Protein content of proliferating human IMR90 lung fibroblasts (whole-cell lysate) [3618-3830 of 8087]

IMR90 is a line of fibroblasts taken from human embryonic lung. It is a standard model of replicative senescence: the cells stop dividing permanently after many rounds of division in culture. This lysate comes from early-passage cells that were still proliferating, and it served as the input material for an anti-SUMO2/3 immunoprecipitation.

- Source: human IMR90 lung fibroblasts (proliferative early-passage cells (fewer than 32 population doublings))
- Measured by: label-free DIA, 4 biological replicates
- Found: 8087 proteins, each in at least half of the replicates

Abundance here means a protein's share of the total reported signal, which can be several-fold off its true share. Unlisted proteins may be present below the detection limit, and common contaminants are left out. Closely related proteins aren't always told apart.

3618. DERA – Deoxyribose-phosphate aldolase | 19 ppm
3619. NOP10 – H/ACA ribonucleoprotein complex subunit 3 | 19 ppm
3620. GPX4 – Phospholipid hydroperoxide glutathione peroxidase GPX4 | 19 ppm
3621. PTPN13 – Tyrosine-protein phosphatase non-receptor type 13 | 19 ppm
3622. SLC4A2 – Anion exchange protein 2 | 19 ppm
3623. PREPL – Prolyl endopeptidase-like | 19 ppm
3624. TST – Thiosulfate sulfurtransferase | 19 ppm
3625. TRIP4 – Activating signal cointegrator 1 | 19 ppm
3626. PC – Pyruvate carboxylase, mitochondrial | 19 ppm
3627. FZD6 – Frizzled-6 | 19 ppm
3628. PGM2L1 – Glucose 1,6-bisphosphate synthase | 19 ppm
3629. BNIP2 – BCL2/adenovirus E1B 19 kDa protein-interacting protein 2 | 19 ppm
3630. SMG8 – Nonsense-mediated mRNA decay factor SMG8 | 19 ppm
3631. MROH1 – Maestro heat-like repeat-containing protein family member 1 | 19 ppm
3632. ESF1 – ESF1 homolog | 19 ppm
3633. DNASE2 – Deoxyribonuclease-2-alpha | 19 ppm
3634. CLK3 – Dual specificity protein kinase CLK3 | 19 ppm
3635. LRCH3 – DISP complex protein LRCH3 | 19 ppm
3636. RABIF – Guanine nucleotide exchange factor MSS4 | 19 ppm
3637. RRP1 – Ribosomal RNA processing protein 1 homolog A | 19 ppm
3638. FDX1 – Adrenodoxin, mitochondrial | 19 ppm
3639. COX6B1 – Cytochrome c oxidase subunit 6B1 | 19 ppm
3640. ATAD1 – Outer mitochondrial transmembrane helix translocase | 19 ppm
3641. MTPAP – Poly(A) RNA polymerase, mitochondrial | 19 ppm
3642. TMA16 – Translation machinery-associated protein 16 | 19 ppm
3643. TRIM16 – Tripartite motif-containing protein 16 | 19 ppm
3644. RRP7A – Ribosomal RNA-processing protein 7 homolog A | 19 ppm
3645. SLC9A6 – Sodium/hydrogen exchanger 6 | 19 ppm
3646. COG7 – Conserved oligomeric Golgi complex subunit 7 | 19 ppm
3647. PM20D2 – Xaa-Arg dipeptidase | 19 ppm
3648. SPPL2A – Signal peptide peptidase-like 2A | 19 ppm
3649. CLDND1 – Claudin domain-containing protein 1 | 19 ppm
3650. GNPDA2 – Glucosamine-6-phosphate deaminase 2 | 19 ppm
3651. COMMD3 – COMM domain-containing protein 3 | 19 ppm
3652. SGSH – N-sulphoglucosamine sulphohydrolase | 19 ppm
3653. LLPH – Protein LLP homolog | 19 ppm
3654. AP1S1 – AP-1 complex subunit sigma-1A | 19 ppm
3655. GNL3L – Guanine nucleotide-binding protein-like 3-like protein | 19 ppm
3656. KIF11 – Kinesin-like protein KIF11 | 19 ppm
3657. FAM8A1 – Protein FAM8A1 | 19 ppm
3658. KYAT1 – Kynurenine--oxoglutarate transaminase 1 | 19 ppm
3659. TBC1D17 – TBC1 domain family member 17 | 19 ppm
3660. SMYD2 – N-lysine methyltransferase SMYD2 | 19 ppm
3661. EARS2 – Nondiscriminating glutamyl-tRNA synthetase EARS2, mitochondrial | 19 ppm
3662. INPPL1 – Phosphatidylinositol 3,4,5-trisphosphate 5-phosphatase 2 | 19 ppm
3663. ZC2HC1A – Zinc finger C2HC domain-containing protein 1A | 19 ppm
3664. RNF181 – E3 ubiquitin-protein ligase RNF181 | 19 ppm
3665. PANX1 – Pannexin-1 | 19 ppm
3666. SHARPIN – Sharpin | 19 ppm
3667. GGA2 – ADP-ribosylation factor-binding protein GGA2 | 19 ppm
3668. STARD3NL – STARD3 N-terminal-like protein | 19 ppm
3669. EHMT1 – Histone-lysine N-methyltransferase EHMT1 | 19 ppm
3670. MED27 – Mediator of RNA polymerase II transcription subunit 27 | 19 ppm
3671. KCTD3 – BTB/POZ domain-containing protein KCTD3 | 19 ppm
3672. PCM1 – Pericentriolar material 1 protein | 19 ppm
3673. SH3PXD2A – SH3 and PX domain-containing protein 2A | 19 ppm
3674. SDAD1 – Protein SDA1 homolog | 19 ppm
3675. KHDRBS3 – KH domain-containing, RNA-binding, signal transduction-associated protein 3 | 19 ppm
3676. SPDL1 – Protein Spindly | 19 ppm
3677. DNAAF10 – Dynein axonemal assembly factor 10 | 19 ppm
3678. DDX51 – ATP-dependent RNA helicase DDX51 | 19 ppm
3679. ACVR1 – Activin receptor type-1 | 19 ppm
3680. PDCL – Phosducin-like protein | 19 ppm
3681. MAP1S – Microtubule-associated protein 1S | 19 ppm
3682. SMC5 – Structural maintenance of chromosomes protein 5 | 19 ppm
3683. MRPS15 – Small ribosomal subunit protein uS15m | 19 ppm
3684. RPP40 – Ribonuclease P protein subunit p40 | 19 ppm
3685. LPCAT3 – Lysophospholipid acyltransferase 5 | 19 ppm
3686. MARK3 – MAP/microtubule affinity-regulating kinase 3 | 19 ppm
3687. RPS6KA4 – Ribosomal protein S6 kinase alpha-4 | 19 ppm
3688. DNAAF5 – Dynein axonemal assembly factor 5 | 19 ppm
3689. CASTOR1 – Cytosolic arginine sensor for mTORC1 subunit 1 | 19 ppm
3690. RBM24 – RNA-binding protein 24 | 19 ppm
3691. NBN – Nibrin | 19 ppm
3692. CD82 – CD82 antigen | 19 ppm
3693. KIF23 – Kinesin-like protein | 19 ppm
3694. RIPOR1 – Rho family-interacting cell polarization regulator 1 | 19 ppm
3695. NOL10 – Nucleolar protein 10 | 19 ppm
3696. TOR2A – Torsin-2A | 19 ppm
3697. STAG2 – Cohesin subunit SA-2 | 19 ppm
3698. SLC2A13 – Proton myo-inositol cotransporter | 19 ppm
3699. UEVLD – Ubiquitin-conjugating enzyme E2 variant 3 | 19 ppm
3700. TNC – Tenascin | 18 ppm
3701. GRN – Progranulin | 18 ppm
3702. XDH – Xanthine dehydrogenase/oxidase | 18 ppm
3703. ALG3 – Dol-P-Man:Man(5)GlcNAc(2)-PP-Dol alpha-1,3-mannosyltransferase | 18 ppm
3704. AVEN – Cell death regulator Aven | 18 ppm
3705. NSD2 – Histone-lysine N-methyltransferase NSD2 | 18 ppm
3706. MRPS10 – Small ribosomal subunit protein uS10m | 18 ppm
3707. RBM34 – RNA-binding protein 34 | 18 ppm
3708. MRM3 – rRNA methyltransferase 3, mitochondrial | 18 ppm
3709. SPAG5 – Sperm-associated antigen 5 | 18 ppm
3710. HDAC3 – Histone deacetylase 3 | 18 ppm
3711. SGTB – Small glutamine-rich tetratricopeptide repeat-containing protein beta | 18 ppm
3712. DLG1 – Disks large homolog 1 | 18 ppm
3713. NDUFA7 – NADH dehydrogenase [ubiquinone] 1 alpha subcomplex subunit 7 | 18 ppm
3714. DVL2 – Segment polarity protein dishevelled homolog DVL-2 | 18 ppm
3715. SIL1 – Nucleotide exchange factor SIL1 | 18 ppm
3716. CORO1A – Coronin-1A | 18 ppm
3717. GPKOW – G-patch domain and KOW motifs-containing protein | 18 ppm
3718. NUP188 – Nucleoporin NUP188 | 18 ppm
3719. IRF2BP2 – Interferon regulatory factor 2-binding protein 2 | 18 ppm
3720. OSBPL3 – Oxysterol-binding protein-related protein 3 | 18 ppm
3721. AKAP11 – A-kinase anchor protein 11 | 18 ppm
3722. PIP4K2B – Phosphatidylinositol 5-phosphate 4-kinase type-2 beta | 18 ppm
3723. CRNKL1 – Crooked neck-like protein 1 | 18 ppm
3724. PACSIN3 – Protein kinase C and casein kinase substrate in neurons protein 3 | 18 ppm
3725. DERPC – Decreased expression in renal and prostate cancer protein | 18 ppm
3726. PTPN9 – Tyrosine-protein phosphatase non-receptor type 9 | 18 ppm
3727. WDR75 – WD repeat-containing protein 75 | 18 ppm
3728. DHX37 – Probable ATP-dependent RNA helicase DHX37 | 18 ppm
3729. IDH3G – Isocitrate dehydrogenase [NAD] subunit gamma, mitochondrial | 18 ppm
3730. SYT1 – Synaptotagmin-1 | 18 ppm
3731. ZMIZ1 – Zinc finger MIZ domain-containing protein 1 | 18 ppm
3732. ARIH1 – E3 ubiquitin-protein ligase ARIH1 | 18 ppm
3733. DHX36 – ATP-dependent DNA/RNA helicase DHX36 | 18 ppm
3734. SEC14L1 – SEC14-like protein 1 | 18 ppm
3735. PITHD1 – PITH domain-containing protein 1 | 18 ppm
3736. MOB3A – MOB kinase activator 3A | 18 ppm
3737. ATRX – Transcriptional regulator ATRX | 18 ppm
3738. ARMCX4 – Armadillo repeat-containing X-linked protein 4 | 18 ppm
3739. CHCHD2 – Coiled-coil-helix-coiled-coil-helix domain-containing protein 2 | 18 ppm
3740. BAZ1A – Bromodomain adjacent to zinc finger domain protein 1A | 18 ppm
3741. FARP2 – FERM, ARHGEF and pleckstrin domain-containing protein 2 | 18 ppm
3742. JMJD6 – Bifunctional arginine demethylase and lysyl-hydroxylase JMJD6 | 18 ppm
3743. BRCC3 – Lys-63-specific deubiquitinase BRCC36 | 18 ppm
3744. POLD2 – DNA polymerase delta subunit 2 | 18 ppm
3745. SEH1L – Nucleoporin SEH1 | 18 ppm
3746. USP4 – Ubiquitin carboxyl-terminal hydrolase 4 | 18 ppm
3747. HELLS – Lymphoid-specific helicase | 18 ppm
3748. FER – Tyrosine-protein kinase Fer | 18 ppm
3749. WDR5 – WD repeat-containing protein 5 | 18 ppm
3750. NAPRT – Nicotinate phosphoribosyltransferase | 18 ppm
3751. ATG5 – Autophagy protein 5 | 18 ppm
3752. PYM1 – Partner of Y14 and mago | 18 ppm
3753. MRPS5 – Small ribosomal subunit protein uS5m | 18 ppm
3754. ETFDH – Electron transfer flavoprotein-ubiquinone oxidoreductase, mitochondrial | 18 ppm
3755. CLCN3 – H(+)/Cl(-) exchange transporter 3 | 18 ppm
3756. GABARAP – Gamma-aminobutyric acid receptor-associated protein | 18 ppm
3757. DVL3 – Segment polarity protein dishevelled homolog DVL-3 | 18 ppm
3758. PLEKHO2 – Pleckstrin homology domain-containing family O member 2 | 18 ppm
3759. ITGA7 – Integrin alpha-7 | 18 ppm
3760. SEC23B – Protein transport protein Sec23B | 18 ppm
3761. PRIM1 – DNA primase small subunit | 18 ppm
3762. PPP4R2 – Serine/threonine-protein phosphatase 4 regulatory subunit 2 | 18 ppm
3763. ABHD11 – sn-1-specific diacylglycerol lipase ABHD11 | 18 ppm
3764. SLC38A7 – Sodium-coupled neutral amino acid transporter 7 | 18 ppm
3765. GNB1L – Guanine nucleotide-binding protein subunit beta-like protein 1 | 18 ppm
3766. ANKLE2 – Ankyrin repeat and LEM domain-containing protein 2 | 18 ppm
3767. ZSWIM8 – Zinc finger SWIM domain-containing protein 8 | 18 ppm
3768. CD248 – Endosialin | 18 ppm
3769. SLC25A4 – ADP/ATP translocase 1 | 18 ppm
3770. WDR70 – WD repeat-containing protein 70 | 18 ppm
3771. GATAD2A – Transcriptional repressor p66-alpha | 18 ppm
3772. CYFIP2 – Cytoplasmic FMR1-interacting protein 2 | 18 ppm
3773. GAA – Lysosomal alpha-glucosidase | 18 ppm
3774. NUF2 – Kinetochore protein Nuf2 | 18 ppm
3775. SIPA1L3 – Signal-induced proliferation-associated 1-like protein 3 | 18 ppm
3776. NOP14 – Nucleolar protein 14 | 18 ppm
3777. NSMCE3 – Non-structural maintenance of chromosomes element 3 homolog | 18 ppm
3778. DDX49 – Probable ATP-dependent RNA helicase DDX49 | 18 ppm
3779. GOLGA1 – Golgin subfamily A member 1 | 18 ppm
3780. THOC1 – THO complex subunit 1 | 18 ppm
3781. DLC1 – Rho GTPase-activating protein 7 | 18 ppm
3782. M0QYT0 – RRM domain-containing protein | 18 ppm
3783. MRPS28 – Small ribosomal subunit protein bS1m | 18 ppm
3784. MKRN2 – E3 ubiquitin-protein ligase makorin-2 | 18 ppm
3785. CLASP2 – CLIP-associating protein 1 | 18 ppm
3786. IFI35 – Interferon-induced 35 kDa protein | 18 ppm
3787. FECH – Ferrochelatase, mitochondrial | 18 ppm
3788. PEX11B – Peroxisomal membrane protein 11B | 18 ppm
3789. CMAS – N-acylneuraminate cytidylyltransferase | 18 ppm
3790. ENY2 – Transcription and mRNA export factor ENY2 | 18 ppm
3791. WDR11 – WD repeat-containing protein 11 | 18 ppm
3792. STX3 – Syntaxin-3 | 18 ppm
3793. CACNA2D1 – Voltage-dependent calcium channel subunit alpha-2/delta-1 | 18 ppm
3794. MSTO1 – Protein misato homolog 1 | 18 ppm
3795. CNOT9 – CCR4-NOT transcription complex subunit 9 | 18 ppm
3796. ADAMTS1 – A disintegrin and metalloproteinase with thrombospondin motifs 1 | 18 ppm
3797. DHX8 – ATP-dependent RNA helicase DHX8 | 18 ppm
3798. CASP4 – Caspase-4 | 18 ppm
3799. POLR3A – DNA-directed RNA polymerase III subunit RPC1 | 18 ppm
3800. DOP1B – Protein DOP1B | 18 ppm
3801. DDX46 – Probable ATP-dependent RNA helicase DDX46 | 18 ppm
3802. UBE2Q1 – Ubiquitin-conjugating enzyme E2 Q1 | 18 ppm
3803. CRMP1 – Dihydropyrimidinase-related protein 1 | 18 ppm
3804. CCS – Copper chaperone for superoxide dismutase | 18 ppm
3805. BRD1 – Bromodomain-containing protein 1 | 18 ppm
3806. ARMC1 – Armadillo repeat-containing protein 1 | 18 ppm
3807. ERI3 – ERI1 exoribonuclease 3 | 18 ppm
3808. TBC1D9B – TBC1 domain family member 9B | 18 ppm
3809. RNF2 – E3 ubiquitin-protein ligase RING2 | 18 ppm
3810. HPS3 – BLOC-2 complex member HPS3 | 18 ppm
3811. TLE1 – Transducin-like enhancer protein 1 | 18 ppm
3812. ZNF598 – E3 ubiquitin-protein ligase ZNF598 | 18 ppm
3813. GCLC – Glutamate--cysteine ligase catalytic subunit | 18 ppm
3814. NACC1 – Nucleus accumbens-associated protein 1 | 17 ppm
3815. FOXP1 – Forkhead box protein P1 | 17 ppm
3816. NCOA5 – Nuclear receptor coactivator 5 | 17 ppm
3817. ELP3 – Elongator complex protein 3 | 17 ppm
3818. SLC4A4 – Electrogenic sodium bicarbonate cotransporter 1 | 17 ppm
3819. HMG20B – SWI/SNF-related matrix-associated actin-dependent regulator of chromatin subfamily E member 1-related | 17 ppm
3820. POLR2G – DNA-directed RNA polymerase II subunit RPB7 | 17 ppm
3821. RAB22A – Ras-related protein Rab-22A | 17 ppm
3822. TFCP2 – Alpha-globin transcription factor CP2 | 17 ppm
3823. MLF2 – Myeloid leukemia factor 2 | 17 ppm
3824. DBR1 – Lariat debranching enzyme | 17 ppm
3825. WIZ – Protein Wiz | 17 ppm
3826. GOSR1 – Golgi SNAP receptor complex member 1 | 17 ppm
3827. BCS1L – Mitochondrial chaperone BCS1 | 17 ppm
3828. CDS2 – Phosphatidate cytidylyltransferase 2 | 17 ppm
3829. HACD4 – Very-long-chain (3R)-3-hydroxyacyl-CoA dehydratase 4 | 17 ppm
3830. PARD3 – Partitioning defective 3 homolog | 17 ppm